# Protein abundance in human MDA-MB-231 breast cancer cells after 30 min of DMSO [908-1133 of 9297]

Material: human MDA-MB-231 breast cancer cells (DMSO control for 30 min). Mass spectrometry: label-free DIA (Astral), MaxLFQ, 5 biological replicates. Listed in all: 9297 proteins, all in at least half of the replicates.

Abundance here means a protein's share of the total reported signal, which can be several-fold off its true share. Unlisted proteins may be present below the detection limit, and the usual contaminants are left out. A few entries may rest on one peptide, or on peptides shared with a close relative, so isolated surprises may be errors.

rank	gene	protein_id	protein_name	abundance (%)
908	PTRHD1	Q6GMV3	Putative peptidyl-tRNA hydrolase PTRHD1	0.017
909	SRRT	Q9BXP5	Serrate RNA effector molecule homolog	0.017
910	DAD1	P61803	Dolichyl-diphosphooligosaccharide--protein glycosyltransferase subunit DAD1	0.017
911	RPL36A	P83881	Large ribosomal subunit protein eL42	0.017
912	CMPK1	P30085	UMP-CMP kinase	0.017
913	PTPN1	P18031	Tyrosine-protein phosphatase non-receptor type 1	0.017
914	FUBP1	Q96AE4	Far upstream element-binding protein 1	0.017
915	ECI1	P42126	Enoyl-CoA delta isomerase 1, mitochondrial	0.017
916	SNRPB	P14678	Small nuclear ribonucleoprotein-associated proteins B and B'	0.017
917	U2AF1L4	Q8WU68	Splicing factor U2AF 26 kDa subunit	0.017
918	ADSS2	P30520	Adenylosuccinate synthetase isozyme 2	0.017
919	VPS18	Q9P253	Vacuolar protein sorting-associated protein 18 homolog	0.017
920	PRKAR1A	P10644	cAMP-dependent protein kinase type I-alpha regulatory subunit	0.017
921	GNAS	Q5JWF2	Guanine nucleotide-binding protein G(s) subunit alpha isoforms XLas	0.017
922	GFPT1	Q06210	Glutamine--fructose-6-phosphate aminotransferase [isomerizing] 1	0.017
923	HADHB	P55084	Trifunctional enzyme subunit beta, mitochondrial	0.017
924	SIPA1	Q96FS4	Signal-induced proliferation-associated protein 1	0.017
925	HDLBP	Q00341	Vigilin	0.017
926	TOP3B	O95985	DNA topoisomerase 3-beta-1	0.017
927	RPRD1B	Q9NQG5	Regulation of nuclear pre-mRNA domain-containing protein 1B	0.017
928	MAP1B	P46821	Microtubule-associated protein 1B	0.017
929	COPB2	P35606	Coatomer subunit beta'	0.017
930	AK4	P27144	Adenylate kinase 4, mitochondrial	0.017
931	ARHGEF28	Q8N1W1	Rho guanine nucleotide exchange factor 28	0.017
932	PPP2R5D	Q14738	Serine/threonine-protein phosphatase 2A 56 kDa regulatory subunit delta isoform	0.017
933	MCFD2	Q8NI22	Multiple coagulation factor deficiency protein 2	0.017
934	GET3	O43681	ATPase GET3	0.017
935	EIF5B	O60841	Eukaryotic translation initiation factor 5B	0.017
936	PIN4	Q9Y237	Peptidyl-prolyl cis-trans isomerase NIMA-interacting 4	0.017
937	SUPT16H	Q9Y5B9	FACT complex subunit SPT16	0.017
938	DBN1	Q16643	Drebrin	0.017
939	FAM50A	Q14320	Protein FAM50A	0.017
940	CSNK2A1	P68400	Casein kinase II subunit alpha	0.017
941	GSTK1	Q9Y2Q3	Glutathione S-transferase kappa 1	0.017
942	HSP90AB4P	Q58FF6	Putative heat shock protein HSP 90-beta 4	0.017
943	TMEM43	Q9BTV4	Transmembrane protein 43	0.017
944	CBX5	P45973	Chromobox protein homolog 5	0.017
945	API5	Q9BZZ5	Apoptosis inhibitor 5	0.017
946	P3H1	Q32P28	Prolyl 3-hydroxylase 1	0.016
947	ADK	P55263	Adenosine kinase	0.016
948	ANXA11	P50995	Annexin A11	0.016
949	DLST	P36957	Dihydrolipoyllysine-residue succinyltransferase component of 2-oxoglutarate dehydrogenase complex, mitochondrial	0.016
950	ATP5PD	O75947	ATP synthase peripheral stalk subunit d, mitochondrial	0.016
951	CYRIB	Q9NUQ9	CYFIP-related Rac1 interactor B	0.016
952	ARPC1A	Q92747	Actin-related protein 2/3 complex subunit 1A	0.016
953	DNPH1	O43598	5-hydroxymethyl-dUMP N-hydrolase	0.016
954	ZMPSTE24	O75844	CAAX prenyl protease 1 homolog	0.016
955	SPCS2	Q15005	Signal peptidase complex subunit 2	0.016
956	AHNAK2	Q8IVF2	Protein AHNAK2	0.016
957	COX7A2	P14406	Cytochrome c oxidase subunit 7A2, mitochondrial	0.016
958	DKC1	O60832	H/ACA ribonucleoprotein complex subunit DKC1	0.016
959	PFDN6	O15212	Prefoldin subunit 6	0.016
960	SNX3	O60493	Sorting nexin-3	0.016
961	IKBIP	Q70UQ0	Inhibitor of nuclear factor kappa-B kinase-interacting protein	0.016
962	PTGR1	Q14914	Prostaglandin reductase 1	0.016
963	MYDGF	Q969H8	Myeloid-derived growth factor	0.016
964	CPNE3	O75131	Copine-3	0.016
965	CYB5B	O43169	Cytochrome b5 type B	0.016
966	NDUFA5	Q16718	NADH dehydrogenase [ubiquinone] 1 alpha subcomplex subunit 5	0.016
967	DIAPH1	O60610	Protein diaphanous homolog 1	0.016
968	USO1	O60763	General vesicular transport factor p115	0.016
969	SCOC	Q9UIL1	Short coiled-coil protein	0.016
970	GCN1	Q92616	Stalled ribosome sensor GCN1	0.016
971	PFDN5	Q99471	Prefoldin subunit 5	0.016
972	NDUFA4	O00483	Cytochrome c oxidase subunit NDUFA4	0.016
973	RAD23B	P54727	UV excision repair protein RAD23 homolog B	0.016
974	ERP44	Q9BS26	Endoplasmic reticulum resident protein 44	0.016
975	HAT1	O14929	Histone acetyltransferase type B catalytic subunit	0.016
976	ARPC4	P59998	Actin-related protein 2/3 complex subunit 4	0.016
977	SLC29A1	Q99808	Equilibrative nucleoside transporter 1	0.016
978	HNRNPUL1	Q9BUJ2	Heterogeneous nuclear ribonucleoprotein U-like protein 1	0.016
979	CD2AP	Q9Y5K6	CD2-associated protein	0.016
980	MARS1	P56192	Methionine--tRNA ligase, cytoplasmic	0.016
981	PSMF1	Q92530	Proteasome inhibitor PI31 subunit	0.016
982	PCMT1	P22061	Protein-L-isoaspartate(D-aspartate) O-methyltransferase	0.016
983	RAB2A	P61019	Ras-related protein Rab-2A	0.016
984	SCAMP3	O14828	Secretory carrier-associated membrane protein 3	0.016
985	UPP1	Q16831	Uridine phosphorylase 1	0.016
986	FAM3C	Q92520	Protein FAM3C	0.016
987	ANXA7	P20073	Annexin A7	0.015
988	TYMS	P04818	Thymidylate synthase	0.015
989	CLNS1A	P54105	Methylosome subunit pICln	0.015
990	SRRM2	Q9UQ35	Serine/arginine repetitive matrix protein 2	0.015
991	HP1BP3	Q5SSJ5	Heterochromatin protein 1-binding protein 3	0.015
992	SDHA	P31040	Succinate dehydrogenase [ubiquinone] flavoprotein subunit, mitochondrial	0.015
993	PPM1G	O15355	Protein phosphatase 1G	0.015
994	SRSF9	Q13242	Serine/arginine-rich splicing factor 9	0.015
995	SRM	P19623	Spermidine synthase	0.015
996	NAPA	P54920	Alpha-soluble NSF attachment protein	0.015
997	CDV3	Q9UKY7	Protein CDV3 homolog	0.015
998	SCAMP4	Q969E2	Secretory carrier-associated membrane protein 4	0.015
999	LSM7	Q9UK45	U6 snRNA-associated Sm-like protein LSm7	0.015
1000	SEC31A	O94979	Protein transport protein Sec31A	0.015
1001	NDUFB10	O96000	NADH dehydrogenase [ubiquinone] 1 beta subcomplex subunit 10	0.015
1002	AARS1	P49588	Alanine--tRNA ligase, cytoplasmic	0.015
1003	CORO1B	Q9BR76	Coronin-1B	0.015
1004	HSDL2	Q6YN16	Hydroxysteroid dehydrogenase-like protein 2	0.015
1005	SEC61A1	P61619	Protein transport protein Sec61 subunit alpha isoform 1	0.015
1006	DECR1	Q16698	2,4-dienoyl-CoA reductase [(3E)-enoyl-CoA-producing], mitochondrial	0.015
1007	PGLS	O95336	6-phosphogluconolactonase	0.015
1008	COMT	P21964	Catechol O-methyltransferase	0.015
1009	PSMD12	O00232	26S proteasome non-ATPase regulatory subunit 12	0.015
1010	BRIX1	Q8TDN6	Ribosome biogenesis protein BRX1 homolog	0.015
1011	ERAP1	Q9NZ08	Endoplasmic reticulum aminopeptidase 1	0.015
1012	UBA2	Q9UBT2	SUMO-activating enzyme subunit 2	0.015
1013	RAB1B	Q9H0U4	Ras-related protein Rab-1B	0.015
1014	IDH2	P48735	Isocitrate dehydrogenase [NADP], mitochondrial	0.015
1015	ADI1	Q9BV57	Acireductone dioxygenase	0.015
1016	GLOD4	Q9HC38	Glyoxalase domain-containing protein 4	0.015
1017	AP2B1	P63010	AP-2 complex subunit beta	0.015
1018	APRT	P07741	Adenine phosphoribosyltransferase	0.015
1019	SRSF10	O75494	Serine/arginine-rich splicing factor 10	0.015
1020	MAP2K2	P36507	Dual specificity mitogen-activated protein kinase kinase 2	0.015
1021	ACO1	P21399	Cytoplasmic aconitate hydratase	0.015
1022	MCM7	P33993	DNA replication licensing factor MCM7	0.015
1023	NPC2	P61916	NPC intracellular cholesterol transporter 2	0.015
1024	CRTAP	O75718	Cartilage-associated protein	0.015
1025	SEC11A	P67812	Signal peptidase complex catalytic subunit SEC11A	0.015
1026	DDB1	Q16531	DNA damage-binding protein 1	0.015
1027	TRMT112	Q9UI30	Multifunctional methyltransferase subunit TRM112-like protein	0.015
1028	TRIP10	Q15642	Cdc42-interacting protein 4	0.015
1029	IDE	P14735	Insulin-degrading enzyme	0.015
1030	P4HA2	O15460	Prolyl 4-hydroxylase subunit alpha-2	0.015
1031	VPS26A	O75436	Vacuolar protein sorting-associated protein 26A	0.015
1032	FARSB	Q9NSD9	Phenylalanine--tRNA ligase beta subunit	0.015
1033	CAT	P04040	Catalase	0.015
1034	UQCRFS1	P47985	Cytochrome b-c1 complex subunit Rieske, mitochondrial	0.015
1035	PSMD5	Q16401	26S proteasome non-ATPase regulatory subunit 5	0.015
1036	TOP1	P11387	DNA topoisomerase 1	0.015
1037	DPM1	O60762	Dolichol-phosphate mannosyltransferase subunit 1	0.015
1038	ASNS	P08243	Asparagine synthetase [glutamine-hydrolyzing]	0.015
1039	SNRPF	P62306	Small nuclear ribonucleoprotein F	0.015
1040	GTPBP4	Q9BZE4	GTP-binding protein 4	0.014
1041	UBE2M	P61081	NEDD8-conjugating enzyme Ubc12	0.014
1042	SH3BGRL	O75368	Adapter SH3BGRL	0.014
1043	GPD2	P43304	Glycerol-3-phosphate dehydrogenase, mitochondrial	0.014
1044	RANGAP1	P46060	Ran GTPase-activating protein 1	0.014
1045	ALDH7A1	P49419	Alpha-aminoadipic semialdehyde dehydrogenase	0.014
1046	TXNDC12	O95881	Thioredoxin domain-containing protein 12	0.014
1047	VAPB	O95292	Vesicle-associated membrane protein-associated protein B/C	0.014
1048	PSAT1	Q9Y617	Phosphoserine aminotransferase	0.014
1049	ECI2	O75521	Enoyl-CoA delta isomerase 2	0.014
1050	SUGT1	Q9Y2Z0	Protein SGT1 homolog	0.014
1051	ARL1	P40616	ADP-ribosylation factor-like protein 1	0.014
1052	AGPS	O00116	Alkyldihydroxyacetonephosphate synthase, peroxisomal	0.014
1053	PODXL	O00592	Podocalyxin	0.014
1054	DNAJA2	O60884	DnaJ homolog subfamily A member 2	0.014
1055	HDAC1	Q13547	Histone deacetylase 1	0.014
1056	PC	P11498	Pyruvate carboxylase, mitochondrial	0.014
1057	KARS1	Q15046	Lysine--tRNA ligase	0.014
1058	PSMB5	P28074	Proteasome subunit beta type-5	0.014
1059	SFXN1	Q9H9B4	Sideroflexin-1	0.014
1060	PDCL3	Q9H2J4	Phosducin-like protein 3	0.014
1061	ATP5PF	P18859	ATP synthase peripheral stalk subunit F6, mitochondrial	0.014
1062	SNRNP70	P08621	U1 small nuclear ribonucleoprotein 70 kDa	0.014
1063	CLTB	P09497	Clathrin light chain B	0.014
1064	DEGS1	O15121	Sphingolipid delta(4)-desaturase DES1	0.014
1065	CUL4B	Q13620	Cullin-4B	0.014
1066	GBP1	P32455	Guanylate-binding protein 1	0.014
1067	ARMC6	Q6NXE6	Armadillo repeat-containing protein 6	0.014
1068	DPY30	Q9C005	Protein dpy-30 homolog	0.014
1069	VDAC3	Q9Y277	Non-selective voltage-gated ion channel VDAC3	0.014
1070	ACOT9	Q9Y305	Acyl-coenzyme A thioesterase 9, mitochondrial	0.014
1071	UBE2C	O00762	Ubiquitin-conjugating enzyme E2 C	0.014
1072	HUWE1	Q7Z6Z7	E3 ubiquitin-protein ligase HUWE1	0.014
1073	PXN	P49023	Paxillin	0.014
1074	SRPK1	Q96SB4	SRSF protein kinase 1	0.014
1075	UBE2L6	O14933	Ubiquitin/ISG15-conjugating enzyme E2 L6	0.014
1076	NOP56	O00567	Nucleolar protein 56	0.014
1077	NDUFAB1	O14561	Acyl carrier protein, mitochondrial	0.014
1078	BLVRA	P53004	Biliverdin reductase A	0.014
1079	CD58	P19256	Lymphocyte function-associated antigen 3	0.014
1080	CST3	P01034	Cystatin-C	0.014
1081	NSFL1C	Q9UNZ2	NSFL1 cofactor p47	0.014
1082	POFUT1	Q9H488	GDP-fucose protein O-fucosyltransferase 1	0.014
1083	PRRC1	Q96M27	Protein PRRC1	0.014
1084	PIN1	Q13526	Peptidyl-prolyl cis-trans isomerase NIMA-interacting 1	0.014
1085	TXNL1	O43396	Thioredoxin-like protein 1	0.014
1086	CCDC124	Q96CT7	Coiled-coil domain-containing protein 124	0.014
1087	PSMB6	P28072	Proteasome subunit beta type-6	0.014
1088	MAP1LC3B2/MAP1LC3B	A6NCE7	Microtubule-associated protein 1 light chain 3 beta 2	0.014
1089	TMOD3	Q9NYL9	Tropomodulin-3	0.014
1090	RUVBL2	Q9Y230	RuvB-like 2	0.014
1091	ALDH9A1	P49189	4-trimethylaminobutyraldehyde dehydrogenase	0.014
1092	PARVA	Q9NVD7	Alpha-parvin	0.014
1093	ATP6V1E1	P36543	V-type proton ATPase subunit E 1	0.014
1094	CHCHD3	Q9NX63	MICOS complex subunit MIC19	0.014
1095	MOGS	Q13724	Mannosyl-oligosaccharide glucosidase	0.014
1096	GRPEL1	Q9HAV7	GrpE protein homolog 1, mitochondrial	0.014
1097	DLAT	P10515	Dihydrolipoyllysine-residue acetyltransferase component of pyruvate dehydrogenase complex, mitochondrial	0.014
1098	SNRNP200	O75643	U5 small nuclear ribonucleoprotein 200 kDa helicase	0.014
1099	SF3A1	Q15459	Splicing factor 3A subunit 1	0.014
1100	EIF4G2	P78344	Eukaryotic translation initiation factor 4 gamma 2	0.014
1101	DNAJC8	O75937	DnaJ homolog subfamily C member 8	0.014
1102	PITPNB	P48739	Phosphatidylinositol transfer protein beta isoform	0.014
1103	SWAP70	Q9UH65	Switch-associated protein 70	0.014
1104	ARL3	P36405	ADP-ribosylation factor-like protein 3	0.014
1105	TFG	Q92734	Protein TFG	0.013
1106	NUCB1	Q02818	Nucleobindin-1	0.013
1107	UROD	P06132	Uroporphyrinogen decarboxylase	0.013
1108	GMPS	P49915	GMP synthase [glutamine-hydrolyzing]	0.013
1109	NUMA1	Q14980	Nuclear mitotic apparatus protein 1	0.013
1110	GDI1	P31150	Rab GDP dissociation inhibitor alpha	0.013
1111	KLC1	Q07866	Kinesin light chain 1	0.013
1112	SARNP	P82979	SAP domain-containing ribonucleoprotein	0.013
1113	PSPC1	Q8WXF1	Paraspeckle component 1	0.013
1114	AGK	Q53H12	Acylglycerol kinase, mitochondrial	0.013
1115	GCLC	P48506	Glutamate--cysteine ligase catalytic subunit	0.013
1116	CAVIN3	Q969G5	Caveolae-associated protein 3	0.013
1117	ARPC5L	Q9BPX5	Actin-related protein 2/3 complex subunit 5-like protein	0.013
1118	CTSZ	Q9UBR2	Cathepsin Z	0.013
1119	PFDN4	Q9NQP4	Prefoldin subunit 4	0.013
1120	TOMM22	Q9NS69	Mitochondrial import receptor subunit TOM22 homolog	0.013
1121	UBA6	A0AVT1	Ubiquitin-like modifier-activating enzyme 6	0.013
1122	CKAP5	Q14008	Cytoskeleton-associated protein 5	0.013
1123	RBM39	Q14498	RNA-binding protein 39	0.013
1124	MBOAT7	Q96N66	Membrane-bound acylglycerophosphatidylinositol O-acyltransferase MBOAT7	0.013
1125	PSMD9	O00233	26S proteasome non-ATPase regulatory subunit 9	0.013
1126	MOB1A/MOB1B	Q9H8S9	MOB kinase activator 1A	0.013
1127	DCTN1	Q14203	Dynactin subunit 1	0.013
1128	PACS1	Q6VY07	Phosphofurin acidic cluster sorting protein 1	0.013
1129	FUBP3	Q96I24	Far upstream element-binding protein 3	0.013
1130	AP2M1	Q96CW1	AP-2 complex subunit mu	0.013
1131	STX7	O15400	Syntaxin-7	0.013
1132	FTH1	P02794	Ferritin heavy chain	0.013
1133	CLPP	Q16740	ATP-dependent Clp protease proteolytic subunit, mitochondrial	0.013